## Proteome of wild-type mouse bone marrow inflammatory monocytes (1 to 476 of 6671)

Inflammatory monocytes were isolated from the bone marrow of wild-type mice with a magnetic monocyte isolation kit, then lysed whole and measured by label-free data-independent mass spectrometry. Inflammatory monocytes leave the bone marrow and are recruited to inflamed tissue by chemotactic signals.

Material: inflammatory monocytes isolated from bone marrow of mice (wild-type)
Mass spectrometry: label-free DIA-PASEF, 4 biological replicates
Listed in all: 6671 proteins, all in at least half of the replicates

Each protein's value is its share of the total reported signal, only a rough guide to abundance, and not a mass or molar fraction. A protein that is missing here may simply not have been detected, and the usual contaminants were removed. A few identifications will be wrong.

Histone H4 (H4c1): 1.5%; Elongation factor 1-alpha 1 (Eef1a1): 0.83%; Histone H2A type 1-F (Hist1h2af): 0.79%; Actin, cytoplasmic 1 (Actb): 0.62%; Histone H3.3C (H3-5/H3-3a): 0.59%; Alpha-enolase (Eno1): 0.51%; Heat shock protein HSP 90-beta (Hsp90ab1): 0.43%; Polyubiquitin-B (Ubb/Ubc): 0.43%; Vimentin (Vim): 0.4%; Calreticulin (Calr): 0.39%; Phosphoglycerate mutase 1 (Pgam1): 0.39%; Cofilin-1 (Cfl1): 0.39%; Large ribosomal subunit protein eL8 (Rpl7a): 0.34%; 14-3-3 protein zeta/delta (Ywhaz): 0.34%; Polypyrimidine tract-binding protein 1 (Ptbp1): 0.33%; Myosin-9 (Myh9): 0.32%; 6-phosphogluconate dehydrogenase, decarboxylating (Pgd): 0.32%; Coronin-1A (Coro1a): 0.32%; Tubulin beta-4B chain (Tubb4b): 0.32%; High mobility group protein B2 (Hmgb2): 0.32%; Myeloperoxidase (Mpo): 0.32%; Neutrophil elastase (Elane): 0.31%; Protein disulfide-isomerase (P4hb): 0.31%; Large ribosomal subunit protein uL3 (Rpl3): 0.31%; Superoxide dismutase [Cu-Zn] (Sod1): 0.3%.
Profilin-1 (Pfn1): 0.29%; Glucose-6-phosphate isomerase (Gpi): 0.29%; Heterogeneous nuclear ribonucleoproteins A2/B1 (Hnrnpa2b1): 0.28%; ADP/ATP translocase 2 (Slc25a5): 0.28%; Heat shock protein HSP 90-alpha (Hsp90aa1): 0.27%; High mobility group protein B1 (Hmgb1): 0.27%; Galectin-1 (Lgals1): 0.27%; Fructose-bisphosphate aldolase A (Aldoa): 0.26%; Filamin-A (Flna): 0.26%; 14-3-3 protein epsilon (Ywhae): 0.25%; Protein disulfide-isomerase A3 (Pdia3): 0.25%; Beta-actin-like protein 2 (Actbl2): 0.25%; Tubulin alpha-4A chain (Tuba4a): 0.25%; Heterogeneous nuclear ribonucleoprotein A3 (Hnrnpa3): 0.25%; Heterogeneous nuclear ribonucleoprotein U (Hnrnpu): 0.24%; Nucleoside diphosphate kinase A (Nme1): 0.24%; Splicing factor, proline- and glutamine-rich (Sfpq): 0.24%; Galectin-3 (Lgals3): 0.23%; Endoplasmin (Hsp90b1): 0.23%; GTP-binding nuclear protein Ran (Ran): 0.23%; Myosin light polypeptide 6 (Myl6): 0.22%; Elongation factor 2 (Eef2): 0.21%; Small ribosomal subunit protein uS12 (Rps23): 0.21%; Heat shock cognate 71 kDa protein (Hspa8): 0.21%; Small ribosomal subunit protein eS4 (Rps4x): 0.21%.
Large ribosomal subunit protein eL6 (Rpl6): 0.2%; Tyrosine-protein phosphatase non-receptor type 6 (Ptpn6): 0.2%; Heterogeneous nuclear ribonucleoprotein K (Hnrnpk): 0.2%; Lamin-B1 (Lmnb1): 0.2%; Plastin-2 (Lcp1): 0.2%; Large ribosomal subunit protein uL24 (Rpl26): 0.19%; Acidic leucine-rich nuclear phosphoprotein 32 family member A (Anp32a): 0.18%; Annexin A2 (Anxa2): 0.18%; Chitinase-like protein 3 (Chil3): 0.18%; Small ribosomal subunit protein uS4 (Rps9): 0.18%; Glyceraldehyde-3-phosphate dehydrogenase (Gapdh): 0.18%; Probable ATP-dependent RNA helicase DDX5 (Ddx5): 0.18%; Serine/threonine-protein phosphatase PP1-gamma catalytic subunit (Ppp1cc): 0.18%; Histone H1.3 (H1-3): 0.18%; Heterogeneous nuclear ribonucleoprotein H (Hnrnph1): 0.18%; Transaldolase (Taldo1): 0.18%; Serine/arginine-rich splicing factor 1 (Srsf1): 0.18%; Phosphoglycerate kinase 1 (Pgk1): 0.18%; Small ribosomal subunit protein eS12 (Rps12): 0.17%; Actin-related protein 2/3 complex subunit 2 (Arpc2): 0.17%; Small ribosomal subunit protein uS13 (Rps18): 0.17%; Signal peptidase complex subunit 2 (Spcs2): 0.17%; Protein S100-A9 (S100a9): 0.17%; Pyruvate kinase PKM (Pkm): 0.17%; Small ribosomal subunit protein eS19 (Rps19): 0.17%.
Small ribosomal subunit protein uS11 (Rps14): 0.17%; Coagulation factor XIII A chain (F13a1): 0.17%; Large ribosomal subunit protein eL27 (Rpl27): 0.17%; Nucleophosmin (Npm1): 0.17%; Serine/arginine-rich splicing factor 7 (Srsf7): 0.17%; Citrate synthase, mitochondrial (Cs): 0.17%; Actin-related protein 2 (Actr2): 0.16%; Stathmin (Stmn1): 0.16%; Guanine nucleotide-binding protein G(I)/G(S)/G(T) subunit beta-2 (Gnb2): 0.16%; Large ribosomal subunit protein eL15 (Rpl15): 0.16%; Proteasome subunit alpha type-6 (Psma6): 0.16%; Alpha globin 1 (Hba-a1): 0.16%; Annexin A6 (Anxa6): 0.16%; Nucleoside diphosphate kinase B (Nme2): 0.16%; Thioredoxin (Txn): 0.15%; Cathepsin G (Ctsg): 0.15%; DNA replication licensing factor MCM6 (Mcm6): 0.15%; Large ribosomal subunit protein uL18 (Rpl5): 0.15%; Radixin (Rdx): 0.15%; Endoplasmic reticulum chaperone BiP (Hspa5): 0.15%; Platelet factor 4 (Pf4): 0.15%; Serine/arginine-rich splicing factor 3 (Srsf3): 0.14%; Talin-1 (Tln1): 0.14%; Ras-related C3 botulinum toxin substrate 2 (Rac2): 0.14%; ATP synthase F(1) complex subunit alpha, mitochondrial (Atp5f1a): 0.14%.
Small ribosomal subunit protein uS10 (Rps20): 0.14%; Large ribosomal subunit protein uL2 (Rpl8): 0.14%; Calnexin (Canx): 0.14%; Histone H2B type 1-F/J/L (H2bc7): 0.14%; Small ribosomal subunit protein uS3 (Rps3): 0.14%; Large ribosomal subunit protein uL23 (Rpl23a): 0.14%; Polyadenylate-binding protein 1 (Pabpc1): 0.14%; Leukotriene A-4 hydrolase (Lta4h): 0.14%; Translocon-associated protein subunit delta (Ssr4): 0.14%; Eukaryotic initiation factor 4A-III (Eif4a3): 0.13%; ATP-dependent RNA helicase DDX3X (Ddx3x): 0.13%; Small ribosomal subunit protein RACK1 (Rack1): 0.13%; Protein S100-A4 (S100a4): 0.13%; Dolichyl-diphosphooligosaccharide--protein glycosyltransferase subunit 1 (Rpn1): 0.13%; Rho GDP-dissociation inhibitor 1 (Arhgdia): 0.13%; Elongation factor 1-gamma (Eef1g): 0.13%; Transketolase (Tkt): 0.13%; Histone-binding protein RBBP7 (Rbbp7): 0.13%; Moesin (Msn): 0.13%; Rho GDP-dissociation inhibitor 2 (Arhgdib): 0.13%; Glucose-6-phosphate 1-dehydrogenase X (G6pdx): 0.13%; Macrophage migration inhibitory factor (Mif): 0.13%; rRNA 2'-O-methyltransferase fibrillarin (Fbl): 0.13%; Aldo-keto reductase family 1 member B1 (Akr1b1): 0.13%; Transitional endoplasmic reticulum ATPase (Vcp): 0.13%.
Stress-induced-phosphoprotein 1 (Stip1): 0.13%; Heterogeneous nuclear ribonucleoproteins C1/C2 (Hnrnpc): 0.13%; Hematopoietic lineage cell-specific protein (Hcls1): 0.13%; V-type proton ATPase catalytic subunit A (Atp6v1a): 0.12%; ATP synthase F(1) complex subunit gamma, mitochondrial (Atp5f1c): 0.12%; Heterogeneous nuclear ribonucleoprotein A1 (Hnrnpa1): 0.12%; Histone H2A.Z (H2az1/H2az2): 0.12%; Large ribosomal subunit protein eL20 (Rpl18a): 0.12%; Clathrin heavy chain 1 (Cltc): 0.12%; Cysteine-rich protein 1 (Crip1): 0.12%; Cytochrome c, somatic (Cycs): 0.12%; Peroxiredoxin-1 (Prdx1): 0.12%; Chloride intracellular channel protein 1 (Clic1): 0.12%; Prosaposin (Psap): 0.12%; Argininosuccinate synthase (Ass1): 0.12%; ATP synthase peripheral stalk subunit b, mitochondrial (Atp5pb): 0.11%; Annexin A5 (Anxa5): 0.11%; Prelamin-A/C (Lmna): 0.11%; Extended synaptotagmin-1 (Esyt1): 0.11%; Ras-related protein Rab-11B (Rab11b): 0.11%; Cathepsin B (Ctsb): 0.11%; Spliceosome RNA helicase Ddx39b (Ddx39b): 0.11%; Serine/threonine-protein phosphatase 2A 65 kDa regulatory subunit A alpha isoform (Ppp2r1a): 0.11%; Small ribosomal subunit protein eS17 (Rps17): 0.11%; Eukaryotic initiation factor 4A-I (Eif4a1): 0.11%.
Acidic leucine-rich nuclear phosphoprotein 32 family member B (Anp32b): 0.11%; Very-long-chain enoyl-CoA reductase (Tecr): 0.11%; Albumin (Alb): 0.11%; Small ribosomal subunit protein uS7 (Rps5): 0.11%; Glutamate dehydrogenase 1, mitochondrial (Glud1): 0.11%; Ubiquitin-conjugating enzyme E2 L3 (Ube2l3): 0.11%; Fermitin family homolog 3 (Fermt3): 0.11%; Stress-70 protein, mitochondrial (Hspa9): 0.11%; Large ribosomal subunit protein uL4 (Rpl4): 0.11%; Trifunctional purine biosynthetic protein adenosine-3 (Gart): 0.11%; Small ribosomal subunit protein eS1 (Rps3a): 0.11%; Large ribosomal subunit protein uL30 (Rpl7): 0.11%; Ubiquitin carboxyl-terminal hydrolase 5 (Usp5): 0.1%; Alpha-actinin-4 (Actn4): 0.1%; Destrin (Dstn): 0.1%; DNA replication licensing factor MCM3 (Mcm3): 0.1%; Core histone macro-H2A.1 (Macroh2a1): 0.1%; Heterogeneous nuclear ribonucleoprotein A0 (Hnrnpa0): 0.1%; Leukocyte elastase inhibitor A (Serpinb1a): 0.1%; Non-POU domain-containing octamer-binding protein (Nono): 0.1%; Large ribosomal subunit protein eL36 (Rpl36): 0.1%; Lamina-associated polypeptide 2, isoforms beta/delta/epsilon/gamma (Tmpo): 0.1%; T-complex protein 1 subunit beta (Cct2): 0.1%; Proteasome activator complex subunit 1 (Psme1): 0.1%; Unconventional myosin-Ig (Myo1g): 0.1%.
Small nuclear ribonucleoprotein G (Snrpg): 0.1%; Ras-related C3 botulinum toxin substrate 1 (Rac1): 0.1%; H-2 class I histocompatibility antigen, D-B alpha chain (H2-D1): 0.1%; Myosin IF (Myo1f): 0.1%; WD repeat-containing protein 1 (Wdr1): 0.1%; Histone H1.5 (H1-5): 0.1%; Lamin-B2 (Lmnb2): 0.099%; Heterogeneous nuclear ribonucleoprotein F (Hnrnpf): 0.099%; Large ribosomal subunit protein eL28 (Rpl28): 0.098%; Calmodulin-1 (Calm1/Calm2/Calm3): 0.097%; RNA helicase (Dhx9): 0.097%; Heterogeneous nuclear ribonucleoprotein L (Hnrnpl): 0.097%; Peptidyl-prolyl cis-trans isomerase B (Ppib): 0.097%; Annexin A1 (Anxa1): 0.097%; Protein SET (Set): 0.096%; Tropomyosin alpha-3 chain (Tpm3): 0.096%; Peroxiredoxin-5, mitochondrial (Prdx5): 0.096%; Hexokinase-3 (Hk3): 0.095%; Heat shock 70 kDa protein 4 (Hspa4): 0.094%; Small ribosomal subunit protein uS8 (Rps15a): 0.094%; Valine--tRNA ligase (Vars1): 0.093%; 2-oxoglutarate dehydrogenase complex component E1 (Ogdh): 0.093%; Glucosidase 2 subunit beta (Prkcsh): 0.092%; Large ribosomal subunit protein uL29 (Rpl35): 0.092%; Peptidyl-prolyl cis-trans isomerase FKBP4 (Fkbp4): 0.092%.
Large ribosomal subunit protein eL31 (Rpl31): 0.091%; Cell division control protein 42 homolog (Cdc42): 0.091%; Trifunctional enzyme subunit beta, mitochondrial (Hadhb): 0.091%; L-lactate dehydrogenase A chain (Ldha): 0.09%; Aconitate hydratase, mitochondrial (Aco2): 0.09%; Small ribosomal subunit protein uS9 (Rps16): 0.089%; Bifunctional purine biosynthesis protein ATIC (Atic): 0.089%; Prothymosin alpha (Ptma): 0.089%; Heterogeneous nuclear ribonucleoprotein D0 (Hnrnpd): 0.089%; Barrier-to-autointegration factor (Banf1): 0.088%; Ras-related protein Rab-3D (Rab3d): 0.087%; Tropomyosin alpha-4 chain (Tpm4): 0.087%; Myeloblastin (Prtn3): 0.087%; DNA (cytosine-5)-methyltransferase 1 (Dnmt1): 0.087%; Eukaryotic translation initiation factor 3 subunit A (Eif3a): 0.086%; Neutral alpha-glucosidase AB (Ganab): 0.086%; Aspartate aminotransferase, mitochondrial (Got2): 0.086%; Proliferation-associated protein 2G4 (Pa2g4): 0.086%; Actin-related protein 3 (Actr3): 0.086%; Protein disulfide-isomerase A6 (Pdia6): 0.086%; Large ribosomal subunit protein uL10 (Rplp0): 0.085%; F-actin-capping protein subunit beta (Capzb): 0.085%; Triosephosphate isomerase (Tpi1): 0.085%; Eukaryotic translation initiation factor 5A-1 (Eif5a): 0.085%; Peptidyl-prolyl cis-trans isomerase A (Ppia): 0.085%.
SAM and SH3 domain-containing protein 3 (Sash3): 0.085%; Large ribosomal subunit protein P2 (Rplp2): 0.084%; Coactosin-like protein (Cotl1): 0.084%; Glutathione peroxidase 1 (Gpx1): 0.084%; Polypyrimidine tract binding protein 3 (Ptbp3): 0.083%; Actin-related protein 2/3 complex subunit 1B (Arpc1b): 0.083%; Platelet-activating factor acetylhydrolase IB subunit beta (Pafah1b1): 0.083%; Plectin (Plec): 0.082%; Mitogen-activated protein kinase 1 (Mapk1): 0.082%; SWI/SNF complex subunit SMARCC1 (Smarcc1): 0.082%; Small ribosomal subunit protein uS17 (Rps11): 0.082%; Small ribosomal subunit protein uS5 (Rps2): 0.082%; Protein PML (Pml): 0.082%; RNA-binding protein 3 (Rbm3): 0.081%; Dolichyl-diphosphooligosaccharide--protein glycosyltransferase 48 kDa subunit (Ddost): 0.08%; Heterogeneous nuclear ribonucleoprotein A/B (Hnrnpab): 0.08%; ATP synthase F1 subunit epsilon (Atpif1): 0.08%; Vesicular integral-membrane protein VIP36 (Lman2): 0.079%; Guanine nucleotide-binding protein G(i) subunit alpha-2 (Gnai2): 0.078%; Putative RNA-binding protein Luc7-like 2 (Luc7l2): 0.078%; Proto-oncogene vav (Vav1): 0.078%; Glutathione S-transferase Mu 1 (Gstm1): 0.077%; Large ribosomal subunit protein eL13 (Rpl13): 0.077%; Eukaryotic translation initiation factor 3 subunit B (Eif3b): 0.077%; Coronin-1C (Coro1c): 0.077%.
Succinate dehydrogenase [ubiquinone] flavoprotein subunit, mitochondrial (Sdha): 0.077%; Large ribosomal subunit protein uL16 (Rpl10): 0.076%; Far upstream element-binding protein 2 (Khsrp): 0.076%; Cytochrome c oxidase subunit 4 isoform 1, mitochondrial (Cox4i1): 0.076%; Aldo-keto reductase family 1 member A1 (Akr1a1): 0.076%; Progranulin (Grn): 0.076%; Protein DEK (Dek): 0.076%; Ras-related protein Rab-1A (Rab1a): 0.075%; Staphylococcal nuclease domain-containing protein 1 (Snd1): 0.075%; Cytoplasmic dynein 1 heavy chain 1 (Dync1h1): 0.075%; T-complex protein 1 subunit alpha (Tcp1): 0.075%; RNA-binding motif protein, X chromosome (Rbmx): 0.074%; UDP-glucose:glycoprotein glucosyltransferase 1 (Uggt1): 0.074%; Protein RCC2 (Rcc2): 0.073%; Adenosylhomocysteinase (Ahcy): 0.073%; Guanine deaminase (Gda): 0.073%; Large ribosomal subunit protein eL21 (Rpl21): 0.073%; Cathepsin Z (Ctsz): 0.073%; Large ribosomal subunit protein uL1 (Rpl10a): 0.073%; Histone H2A type 2-B (H2ac21): 0.073%; Spectrin alpha chain, non-erythrocytic 1 (Sptan1): 0.073%; Ribosome-binding protein 1 (Rrbp1): 0.073%; Proteasome subunit beta type-1 (Psmb1): 0.072%; Delta(14)-sterol reductase LBR (Lbr): 0.072%; Large ribosomal subunit protein eL14 (Rpl14): 0.072%.
14-3-3 protein gamma (Ywhag): 0.072%; Protein disulfide-isomerase A4 (Pdia4): 0.072%; Small ribosomal subunit protein eS26 (Rps26): 0.071%; Malate dehydrogenase, mitochondrial (Mdh2): 0.07%; Bridging integrator 2 (Bin2): 0.07%; S-adenosylmethionine synthase isoform type-2 (Mat2a): 0.07%; Mitogen-activated protein kinase 3 (Mapk3): 0.07%; RNA-binding protein 14 (Rbm14): 0.07%; Rab GDP dissociation inhibitor beta (Gdi2): 0.07%; Cytoskeleton-associated protein 4 (Ckap4): 0.069%; Flap endonuclease 1 (Fen1): 0.069%; Isocitrate dehydrogenase [NADP] cytoplasmic (Idh1): 0.069%; 14-3-3 protein beta/alpha (Ywhab): 0.068%; Septin-11 (Septin11): 0.068%; Large ribosomal subunit protein eL42 (Rpl36a): 0.068%; Aldehyde dehydrogenase, mitochondrial (Aldh2): 0.067%; Ubiquitin-ribosomal protein eS31 fusion protein (Rps27a): 0.067%; U1 small nuclear ribonucleoprotein 70 kDa (Snrnp70): 0.067%; Thyroid hormone receptor-associated protein 3 (Thrap3): 0.067%; Heterogeneous nuclear ribonucleoprotein Q (Syncrip): 0.067%; B-cell receptor-associated protein 31 (Bcap31): 0.066%; Nucleolin (Ncl): 0.066%; Receptor expression-enhancing protein (Reep5): 0.066%; ATP synthase F(1) complex catalytic subunit beta, mitochondrial (Atp5f1b): 0.066%; Large ribosomal subunit protein eL43 (Rpl37a): 0.066%.
Actin-related protein 2/3 complex subunit 3 (Arpc3): 0.066%; Ribonucleoside-diphosphate reductase large subunit (Rrm1): 0.066%; T-complex protein 1 subunit theta (Cct8): 0.066%; Integrin beta-3 (Itgb3): 0.066%; Eukaryotic translation initiation factor 4, gamma 1 (Eif4g1): 0.066%; Transcription intermediary factor 1-beta (Trim28): 0.065%; Drebrin-like protein (Dbnl): 0.065%; Poly(rC)-binding protein 2 (Pcbp2): 0.065%; Proteasome subunit alpha type-7 (Psma7): 0.064%; T-complex protein 1 subunit zeta (Cct6a): 0.064%; Lupus La protein homolog (Ssb): 0.064%; Importin subunit beta-1 (Kpnb1): 0.064%; Isocitrate dehydrogenase [NADP], mitochondrial (Idh2): 0.063%; Beta-enolase (Eno3): 0.063%; 5'(3')-deoxyribonucleotidase, cytosolic type (Nt5c): 0.063%; Coronin-1B (Coro1b): 0.063%; Eukaryotic translation initiation factor 3 subunit C (Eif3c): 0.063%; Thymosin beta-4 (Tmsb4x): 0.063%; Large ribosomal subunit protein uL5 (Rpl11): 0.063%; Large ribosomal subunit protein uL22 (Rpl17): 0.063%; Thioredoxin domain-containing protein 5 (Txndc5): 0.063%; Hypoxia up-regulated protein 1 (Hyou1): 0.063%; Sodium/potassium-transporting ATPase subunit alpha-1 (Atp1a1): 0.062%; Growth factor receptor-bound protein 2 (Grb2): 0.062%; AHNAK nucleoprotein (desmoyokin) (Ahnak): 0.062%.
Elongation factor Tu, mitochondrial (Tufm): 0.062%; Proteasome subunit alpha type-1 (Psma1): 0.062%; Eukaryotic translation initiation factor 1A (Eif1a): 0.062%; Potassium channel tetramerisation domain containing 12 (Kctd12): 0.062%; Deoxynucleoside triphosphate triphosphohydrolase SAMHD1 (Samhd1): 0.062%; Lysozyme C-2 (Lyz2): 0.062%; DNA topoisomerase 2-alpha (Top2a): 0.061%; Ras-related protein Rap-1A (Rap1a): 0.061%; Zyxin (Zyx): 0.061%; Large ribosomal subunit protein uL11 (Rpl12): 0.061%; Aminopeptidase B (Rnpep): 0.061%; Calpain small subunit 1 (Capns1): 0.06%; 26S proteasome non-ATPase regulatory subunit 2 (Psmd2): 0.06%; RNA-binding protein FUS (Fus): 0.06%; Proliferation marker protein Ki-67 (Mki67): 0.06%; Small nuclear ribonucleoprotein-associated protein B (Snrpb/Snrpn): 0.06%; Apoptosis inhibitor 5 (Api5): 0.06%; Cytochrome b-c1 complex subunit Rieske, mitochondrial (Uqcrfs1): 0.06%; Aspartate--tRNA ligase, cytoplasmic (Dars1): 0.06%; EF hand domain containing 2 (Efhd2): 0.059%; Transgelin-2 (Tagln2): 0.059%; Ferritin (Ftl1): 0.059%; 26S proteasome regulatory subunit 6B (Psmc4): 0.059%; NADH dehydrogenase [ubiquinone] 1 alpha subcomplex subunit 8 (Ndufa8): 0.059%; capping protein (Actin filament), Gelsolin-like (Capg): 0.058%.
1-phosphatidylinositol 4,5-bisphosphate phosphodiesterase gamma-2 (Plcg2): 0.058%; Structural maintenance of chromosomes protein 1A (Smc1a): 0.058%; Purine nucleoside phosphorylase (Pnp): 0.058%; Histone H1.4 (H1-4): 0.058%; Septin-9 (Septin9): 0.058%; Signal transducer and activator of transcription (Stat1): 0.058%; Methionine aminopeptidase 2 (Metap2): 0.057%; Ribosomal protein S6 kinase (Rps6ka1): 0.057%; 26S proteasome regulatory subunit 4 (Psmc1): 0.057%; ATP synthase peripheral stalk subunit d, mitochondrial (Atp5pd): 0.057%; ATP-dependent RNA helicase DHX15 (Dhx15): 0.057%; SERPINE1 mRNA-binding protein 1 (Serbp1): 0.057%; Vesicle-associated membrane protein 8 (Vamp8): 0.057%; RNA-binding protein Raly (Raly): 0.057%; Prostaglandin E synthase 3 (Ptges3): 0.057%; Transmembrane protein 43 (Tmem43): 0.057%; Ras GTPase-activating-like protein IQGAP1 (Iqgap1): 0.057%; Eukaryotic translation initiation factor 3 subunit I (Eif3i): 0.056%; Large ribosomal subunit protein eL32 (Rpl32): 0.056%; GMP synthase [glutamine-hydrolyzing] (Gmps): 0.055%; Beta-glucuronidase (Gusb): 0.055%; Neutrophil cytosol factor 2 (Ncf2): 0.055%; Heterogeneous nuclear ribonucleoprotein U-like protein 1 (Hnrnpul1): 0.055%; NPC intracellular cholesterol transporter 2 (Npc2): 0.055%; Proteasome subunit alpha type-3 (Psma3): 0.055%.
Thioredoxin-dependent peroxide reductase, mitochondrial (Prdx3): 0.055%; Succinate dehydrogenase [ubiquinone] iron-sulfur subunit, mitochondrial (Sdhb): 0.055%; Proteasome subunit beta type-4 (Psmb4): 0.055%; DNA replication licensing factor MCM7 (Mcm7): 0.054%; T-complex protein 1 subunit gamma (Cct3): 0.054%; Heterochromatin protein 1-binding protein 3 (Hp1bp3): 0.054%; Peroxiredoxin-4 (Prdx4): 0.054%; Dynein light chain (BC048507): 0.054%; Integrin beta-2 (Itgb2): 0.054%; SUMO-conjugating enzyme UBC9 (Ube2i): 0.054%; Small ribosomal subunit protein uS14 (Rps29): 0.054%; Histone H1.1 (H1-1): 0.053%; Nuclear mitotic apparatus protein 1 (Numa1): 0.053%; Cytochrome c oxidase subunit NDUFA4 (Ndufa4): 0.053%; DNA replication licensing factor MCM2 (Mcm2): 0.053%; 60 kDa heat shock protein, mitochondrial (Hspd1): 0.053%; Fibronectin (Fn1): 0.052%; Large ribosomal subunit protein eL38 (Rpl38): 0.052%; Myosin, light chain 12A, regulatory, non-sarcomeric (Myl12a): 0.052%; Transmembrane emp24 domain-containing protein 9 (Tmed9): 0.052%; Dedicator of cytokinesis protein 8 (Dock8): 0.052%; ATP synthase F(0) complex subunit e, mitochondrial (Atp5me): 0.052%; NADPH oxidase 2 (Cybb): 0.052%; Small ribosomal subunit protein eS10 (Rps10): 0.052%; Septin-7 (Septin7): 0.052%.
Splicing factor 3B subunit 1 (Sf3b1): 0.052%; N-acylethanolamine-hydrolyzing acid amidase (Naaa): 0.052%; 26S proteasome non-ATPase regulatory subunit 11 (Psmd11): 0.051%; Non-selective voltage-gated ion channel VDAC1 (Vdac1): 0.051%; Dihydropyrimidinase-related protein 2 (Dpysl2): 0.051%; RNA-binding protein 8A (Rbm8a): 0.051%; Spectrin beta chain, non-erythrocytic 1 (Sptbn1): 0.051%; Reticulon-3 (Rtn3): 0.051%; Glyoxalase domain-containing protein 4 (Glod4): 0.051%; PDZ and LIM domain protein 1 (Pdlim1): 0.051%; CCHC-type zinc finger nucleic acid binding protein (Cnbp): 0.051%; Transforming protein RhoA (Rhoa): 0.051%; Proliferating cell nuclear antigen (Pcna): 0.051%; Matrin-3 (Matr3): 0.05%; Small ribosomal subunit protein eS24 (Rps24): 0.05%; Splicing factor 1 (Sf1): 0.05%; Histone deacetylase 2 (Hdac2): 0.05%; Ubiquitin-like modifier-activating enzyme 1 (Uba1): 0.05%; Small nuclear ribonucleoprotein Sm D3 (Snrpd3): 0.05%; Uridine 5'-monophosphate synthase (Umps): 0.05%; Serine/arginine repetitive matrix protein 2 (Srrm2): 0.05%; Dynein light chain 1, cytoplasmic (Dynll1/Dynll2): 0.05%; Clathrin interactor 1 (Clint1): 0.05%; Annexin A3 (Anxa3): 0.049%; Proteasome activator complex subunit 2 (Psme2): 0.049%.
Acetyl-CoA acetyltransferase, mitochondrial (Acat1): 0.049%; Tropomyosin 3, related sequence 7 (Tpm3-rs7): 0.049%; Nucleosome assembly protein 1-like 4 (Nap1l4): 0.049%; 26S proteasome non-ATPase regulatory subunit 1 (Psmd1): 0.049%; Receptor-type tyrosine-protein phosphatase C (Ptprc): 0.049%; Cleavage and polyadenylation specificity factor subunit 5 (Nudt21): 0.049%; LRP chaperone MESD (Mesd): 0.049%; Long-chain specific acyl-CoA dehydrogenase, mitochondrial (Acadl): 0.049%; von Willebrand factor A domain-containing protein 5A (Vwa5a): 0.048%; Large ribosomal subunit protein eL19 (Rpl19): 0.048%; Exportin-1 (Xpo1): 0.048%; Protein S100-A10 (S100a10): 0.048%; T-complex protein 1 subunit eta (Cct7): 0.048%; Transformer-2 protein homolog beta (Tra2b): 0.048%; Lymphocyte antigen 6C2 (Ly6c2): 0.048%; THO complex subunit 4 (Alyref): 0.048%; Cytosolic non-specific dipeptidase (Cndp2): 0.048%; Protein transport protein Sec31A (Sec31a): 0.048%; Cold shock domain-containing protein E1 (Csde1): 0.047%; ATP synthase peripheral stalk subunit OSCP, mitochondrial (Atp5po): 0.047%; Serine/threonine-protein phosphatase 2A activator (Ptpa): 0.047%; Electron transfer flavoprotein subunit alpha, mitochondrial (Etfa): 0.047%; YTH domain-containing family protein 2 (Ythdf2): 0.047%; Superoxide dismutase [Mn], mitochondrial (Sod2): 0.047%; Beta-hexosaminidase subunit beta (Hexb): 0.047%.
La-related protein 1 (Larp1): 0.047%; NmrA-like family domain-containing protein 1 (Nmral1): 0.047%; Large ribosomal subunit protein eL30 (Rpl30): 0.047%; Phosphoribosylformylglycinamidine synthase (Pfas): 0.046%; Tyrosine-protein phosphatase non-receptor type 23 (Ptpn23): 0.046%; Ras-related protein Rab-2A (Rab2a): 0.046%; Splicing factor 3B subunit 3 (Sf3b3): 0.046%; Cystatin-B (Cstb): 0.046%; Eukaryotic translation initiation factor 4B (Eif4b): 0.046%; Microtubule-associated protein RP/EB family member 1 (Mapre1): 0.046%; SUN domain-containing protein 2 (Sun2): 0.046%; Serine hydroxymethyltransferase, mitochondrial (Shmt2): 0.046%; C-1-tetrahydrofolate synthase, cytoplasmic (Mthfd1): 0.046%; Golgi-specific brefeldin A-resistance guanine nucleotide exchange factor 1 (Gbf1): 0.046%; Small ribosomal subunit protein eS27 (Rps27): 0.046%; Bone marrow proteoglycan (Prg2): 0.045%; IKAROS family zinc finger 1 (Ikzf1): 0.045%; Heterogeneous nuclear ribonucleoprotein M (Hnrnpm): 0.045%; Chromodomain-helicase-DNA-binding protein 4 (Chd4): 0.045%; Mitogen-activated protein kinase 14 (Mapk14): 0.045%; Peptidyl-prolyl cis-trans isomerase D (Ppid): 0.045%; 3-ketoacyl-CoA thiolase, mitochondrial (Acaa2): 0.045%; RNA transcription, translation and transport factor protein (RTRAF): 0.045%; Small ribosomal subunit protein eS27-like (Rps27l): 0.045%; Eukaryotic translation initiation factor 3 subunit E (Eif3e): 0.045%.
Importin-5 (Ipo5): 0.045%.

Histones, cytoskeletal proteins such as actin, vimentin, cofilin and coronin-1A, and glycolytic enzymes lead the list, as expected for small, metabolically active leukocytes. Myeloperoxidase and neutrophil elastase rank high; these azurophil-granule proteins are made by immature myeloid cells in the marrow and may also reflect some granulocyte carry-over in the isolate.